Rps16 – Uncharacterized protein in Cavia porcellus

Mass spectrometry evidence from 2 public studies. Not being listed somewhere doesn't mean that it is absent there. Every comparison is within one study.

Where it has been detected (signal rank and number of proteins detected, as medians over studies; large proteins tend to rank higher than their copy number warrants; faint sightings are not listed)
sclera; no. 470 of 6100 (1 study)
choroid; no. 590 of 6700 (1 study)
retina; no. 1000 of 6600 (1 study)

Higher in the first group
aortic constriction plus isoproterenol heart failure vs sham control — left ventricle free wall of guinea pig hearts — 1.3x (n=4)